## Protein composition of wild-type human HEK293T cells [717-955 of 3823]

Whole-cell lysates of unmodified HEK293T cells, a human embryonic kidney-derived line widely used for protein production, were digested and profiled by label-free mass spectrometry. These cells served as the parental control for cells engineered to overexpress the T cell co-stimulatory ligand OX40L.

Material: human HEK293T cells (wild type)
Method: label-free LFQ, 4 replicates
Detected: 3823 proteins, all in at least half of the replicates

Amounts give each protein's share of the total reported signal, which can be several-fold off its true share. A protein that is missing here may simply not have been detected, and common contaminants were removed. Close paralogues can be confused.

717. RCN2 [Q14257] | 0.025%
718. PABPN1/BCL2L2 [Q86U42] | 0.025%
719. PYCR2 [Q96C36] | 0.025%
720. PFKP [Q01813] | 0.025%
721. COX6B1 [P14854] | 0.025%
722. DNAJC7 [Q99615] | 0.025%
723. IGF2BP3 [O00425] | 0.025%
724. HSPB1 [P04792] | 0.025%
725. AIMP1 [Q12904] | 0.025%
726. NAXE [Q8NCW5] | 0.025%
727. NARS1 [O43776] | 0.025%
728. TP53 [P04637] | 0.024%
729. PSMB4 [P28070] | 0.024%
730. PCNP [Q8WW12] | 0.024%
731. BRIX1 [Q8TDN6] | 0.024%
732. USP9X [Q93008] | 0.024%
733. UBE2V2 [Q15819] | 0.024%
734. NUP205 [Q92621] | 0.024%
735. SLC25A6 [P12236] | 0.024%
736. NSUN2 [Q08J23] | 0.024%
737. ELOC [Q15369] | 0.024%
738. BZW1 [Q7L1Q6] | 0.024%
739. CPSF6 [Q16630] | 0.024%
740. ATAD3A [Q9NVI7] | 0.024%
741. ACOT7 [O00154] | 0.024%
742. AKR1A1 [P14550] | 0.024%
743. NUP155 [O75694] | 0.024%
744. USO1 [O60763] | 0.024%
745. CTNND1 [O60716] | 0.024%
746. TXNDC17 [Q9BRA2] | 0.024%
747. IDH1 [O75874] | 0.023%
748. CCDC124 [Q96CT7] | 0.023%
749. SBDS [Q9Y3A5] | 0.023%
750. PITRM1 [Q5JRX3] | 0.023%
751. HNRNPUL1 [Q9BUJ2] | 0.023%
752. FUBP3 [Q96I24] | 0.023%
753. RTRAF [Q9Y224] | 0.023%
754. PSMB3 [P49720] | 0.023%
755. IPO4 [Q8TEX9] | 0.023%
756. PAFAH1B3 [Q15102] | 0.023%
757. CYB5R3 [P00387] | 0.023%
758. BOLA2 [Q9H3K6] | 0.023%
759. SNX2 [O60749] | 0.023%
760. MRI1 [Q9BV20] | 0.023%
761. IDI1 [Q13907] | 0.023%
762. YTHDF2 [Q9Y5A9] | 0.023%
763. DSG2 [Q14126] | 0.023%
764. SAR1A [Q9NR31] | 0.023%
765. NDUFA8 [P51970] | 0.023%
766. RBM25 [P49756] | 0.023%
767. Mitochondrial dicarboxylate carrier (B4DLN1) | 0.022%
768. SLC16A1 [P53985] | 0.022%
769. MAPK1 [P28482] | 0.022%
770. PRKAR2A [P13861] | 0.022%
771. GNAI2 [P04899] | 0.022%
772. MAGED2 [Q9UNF1] | 0.022%
773. RPRD1A [Q96P16] | 0.022%
774. G3BP2 [Q9UN86] | 0.022%
775. DNM1L [O00429] | 0.022%
776. ACTR2 [P61160] | 0.022%
777. PGAM5 [Q96HS1] | 0.022%
778. CNBP [P62633] | 0.022%
779. EDC4 [Q6P2E9] | 0.022%
780. RAC1/RAC2 [P63000] | 0.022%
781. WDR77 [Q9BQA1] | 0.022%
782. SKP1 [P63208] | 0.022%
783. DNPH1 [O43598] | 0.022%
784. AGK [Q53H12] | 0.022%
785. DYNC1I2 [Q13409] | 0.022%
786. DARS2 [Q6PI48] | 0.022%
787. XRN2 [Q9H0D6] | 0.022%
788. MSH6 [P52701] | 0.022%
789. UCHL3 [P15374] | 0.022%
790. PGLS [O95336] | 0.022%
791. EIF4G2 [P78344] | 0.022%
792. ATP5F1C [P36542] | 0.022%
793. U2SURP [O15042] | 0.021%
794. CORO1C [Q9ULV4] | 0.021%
795. CCAR2 [Q8N163] | 0.021%
796. ALDOC [P09972] | 0.021%
797. MTAP [Q13126] | 0.021%
798. JPT1 [Q9UK76] | 0.021%
799. RPL29 [P47914] | 0.021%
800. DLAT [P10515] | 0.021%
801. GSTM2 [P28161] | 0.021%
802. COPS4 [Q9BT78] | 0.021%
803. EDF1 [O60869] | 0.021%
804. NCAPD2 [Q15021] | 0.021%
805. TFRC [P02786] | 0.021%
806. SORD [Q00796] | 0.021%
807. PPAT [Q06203] | 0.021%
808. RAD50 [Q92878] | 0.021%
809. PSME1 [Q06323] | 0.021%
810. CNPY2 [Q9Y2B0] | 0.021%
811. EWSR1 [Q01844] | 0.02%
812. IPO9 [Q96P70] | 0.02%
813. UQCRH [P07919] | 0.02%
814. DNMT1 [P26358] | 0.02%
815. EIF3H [O15372] | 0.02%
816. HARS1 [P12081] | 0.02%
817. SRSF11 [Q05519] | 0.02%
818. EIF6 [P56537] | 0.02%
819. BCAP31 [P51572] | 0.02%
820. PRRC2C [Q9Y520] | 0.02%
821. AFDN [P55196] | 0.02%
822. SEPTIN9 [Q9UHD8] | 0.02%
823. ABCF1 [Q8NE71] | 0.02%
824. FSCN1 [Q16658] | 0.02%
825. LBR [Q14739] | 0.02%
826. USP7 [Q93009] | 0.02%
827. MAP1B [P46821] | 0.02%
828. GNL3 [Q9BVP2] | 0.02%
829. TOMM70 [O94826] | 0.02%
830. DPYSL5 [Q9BPU6] | 0.02%
831. SRSF2 [Q01130] | 0.02%
832. UCHL5 [Q9Y5K5] | 0.02%
833. PHF6 [Q8IWS0] | 0.02%
834. CNP [P09543] | 0.019%
835. DHX30 [Q7L2E3] | 0.019%
836. MT-CO2 [P00403] | 0.019%
837. COX5B [P10606] | 0.019%
838. UBA6 [A0AVT1] | 0.019%
839. ELAC2 [Q9BQ52] | 0.019%
840. ARL3 [P36405] | 0.019%
841. GPS1 [Q13098] | 0.019%
842. RAB5C [P51148] | 0.019%
843. RAD23B [P54727] | 0.019%
844. MTA2 [O94776] | 0.019%
845. LMAN1 [P49257] | 0.019%
846. CHCHD3 [Q9NX63] | 0.019%
847. PPP5C [P53041] | 0.019%
848. SART3 [Q15020] | 0.019%
849. NUCKS1 [Q9H1E3] | 0.019%
850. ANXA7 [P20073] | 0.019%
851. DFFA [O00273] | 0.019%
852. ATP5IF1 [Q9UII2] | 0.019%
853. NOP58 [Q9Y2X3] | 0.019%
854. HDGFL2 [Q7Z4V5] | 0.019%
855. PDCD11 [Q14690] | 0.019%
856. ALDH2 [P05091] | 0.019%
857. NTPCR [Q9BSD7] | 0.019%
858. P4HA1 [P13674] | 0.019%
859. ECH1 [Q13011] | 0.018%
860. UNC45A [Q9H3U1] | 0.018%
861. RAVER1 [Q8IY67] | 0.018%
862. EIF4E [P06730] | 0.018%
863. POLD1 [P28340] | 0.018%
864. COPE [O14579] | 0.018%
865. LSM2 [Q9Y333] | 0.018%
866. SCRIB [Q14160] | 0.018%
867. ABCF2 [Q9UG63] | 0.018%
868. KCTD12 [Q96CX2] | 0.018%
869. DLST [P36957] | 0.018%
870. SPAG9 [O60271] | 0.018%
871. WDR36 [Q8NI36] | 0.018%
872. PPIH [O43447] | 0.018%
873. MPST [P25325] | 0.018%
874. CBX1 [P83916] | 0.018%
875. LETM1 [O95202] | 0.018%
876. SUGT1 [Q9Y2Z0] | 0.018%
877. PPP1R8 [Q12972] | 0.018%
878. EIF1AX/EIF1AY [P47813] | 0.018%
879. XPO5 [Q9HAV4] | 0.018%
880. EIF3K [Q9UBQ5] | 0.018%
881. AASDHPPT [Q9NRN7] | 0.018%
882. PRPSAP2 [O60256] | 0.018%
883. NUP210 [Q8TEM1] | 0.018%
884. CHERP [Q8IWX8] | 0.018%
885. PSME3 [P61289] | 0.018%
886. GLA [P06280] | 0.018%
887. MRE11 [P49959] | 0.018%
888. RPS24 [P62847] | 0.018%
889. VBP1 [P61758] | 0.018%
890. RBM3 [P98179] | 0.018%
891. POLR2B [P30876] | 0.018%
892. TBL3 [Q12788] | 0.018%
893. TARS2 [Q9BW92] | 0.018%
894. HDAC2 [Q92769] | 0.018%
895. ALDH1B1 [P30837] | 0.018%
896. PPID [Q08752] | 0.018%
897. EIF1 [P41567] | 0.018%
898. DYNLRB1 [Q9NP97] | 0.018%
899. AIP [O00170] | 0.018%
900. FLOT1 [O75955] | 0.018%
901. NDUFS3 [O75489] | 0.018%
902. RPL35 [P42766] | 0.018%
903. NAA10 [P41227] | 0.017%
904. SCP2 [P22307] | 0.017%
905. SERPINB6 [P35237] | 0.017%
906. MTHFD2 [P13995] | 0.017%
907. SNRPG/SNRPGP15 [P62308] | 0.017%
908. VPS29 [Q9UBQ0] | 0.017%
909. UBE2O [Q9C0C9] | 0.017%
910. GSTM3 [P21266] | 0.017%
911. KPNA1 [P52294] | 0.017%
912. JPT2 [Q9H910] | 0.017%
913. APEH [P13798] | 0.017%
914. HDHD5 [Q9BXW7] | 0.017%
915. HK2 [P52789] | 0.017%
916. MTCH2 [Q9Y6C9] | 0.017%
917. TRMT112 [Q9UI30] | 0.017%
918. SNRPC [P09234] | 0.017%
919. COPS2 [P61201] | 0.017%
920. DYNC1LI1 [Q9Y6G9] | 0.017%
921. NCAPH [Q15003] | 0.017%
922. TUBA1C [Q9BQE3] | 0.017%
923. PCK2 [Q16822] | 0.017%
924. ZNF326 [Q5BKZ1] | 0.017%
925. CYC1 [P08574] | 0.017%
926. ARPC4 [P59998] | 0.017%
927. PSPC1 [Q8WXF1] | 0.017%
928. NMT1 [P30419] | 0.017%
929. RBM26 [Q5T8P6] | 0.017%
930. YBX3 [P16989] | 0.017%
931. PES1 [O00541] | 0.017%
932. SEC13 [P55735] | 0.017%
933. TPM4 [P67936] | 0.017%
934. CDC37 [Q16543] | 0.017%
935. CFL2 [Q9Y281] | 0.017%
936. NEFM [P07197] | 0.017%
937. RPL37A [P61513] | 0.017%
938. SEC22B [O75396] | 0.016%
939. AKR7A2 [O43488] | 0.016%
940. AP2A2 [O94973] | 0.016%
941. BAG6 [P46379] | 0.016%
942. PREP [P48147] | 0.016%
943. NSFL1C [Q9UNZ2] | 0.016%
944. EEF1E1 [O43324] | 0.016%
945. MCTS1 [Q9ULC4] | 0.016%
946. ERO1A [Q96HE7] | 0.016%
947. FAF2 [Q96CS3] | 0.016%
948. NCBP1 [Q09161] | 0.016%
949. ENSA [O43768] | 0.016%
950. TRMT10C [Q7L0Y3] | 0.016%
951. RRBP1 [Q9P2E9] | 0.016%
952. NOC2L [Q9Y3T9] | 0.016%
953. LARP1 [Q6PKG0] | 0.016%
954. CYFIP1 [Q7L576] | 0.016%
955. COMT [P21964] | 0.016%